## Compounds identified in feces of a zoo-housed grey wolf (Canis lupus)

A fresh fecal sample was taken from a grey wolf kept at a zoological center, suspended in oxygen-free buffered saline with glycerol, and frozen. It was then analysed by untargeted liquid chromatography–tandem mass spectrometry. Compounds were named by matching their fragmentation spectra to reference libraries, so the list covers only what could be matched.

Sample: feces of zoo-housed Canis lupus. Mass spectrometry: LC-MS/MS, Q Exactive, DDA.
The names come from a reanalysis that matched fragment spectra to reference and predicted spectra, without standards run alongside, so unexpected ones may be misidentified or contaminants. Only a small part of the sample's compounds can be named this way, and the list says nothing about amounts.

12-Ketolithocholic acid; 5-Hydroxylysine; Arginine; Citrulline; Dihydrodaidzein; Glutamic acid; Glycocholic acid; Lithocholic acid; Met-Phe; Methionine; Methionine sulfoxide; N-Acetylphenylalanine; N1-Acetylspermidine; N1-Acetylspermine; Pantothenic acid; Spermidine; Spermine; Tyr-C4:0; Tyrosine.

Bile acids appear, including conjugated glycocholic acid and the bacterially modified secondary bile acids lithocholic and 12-ketolithocholic acid. Spermidine, spermine and their acetylated forms, along with arginine and citrulline, reflect polyamine and amino-acid metabolism in the gut. Dihydrodaidzein is a bacterial product of the soy isoflavone daidzein, which points to plant ingredients in the feed; all of this comes from a single animal.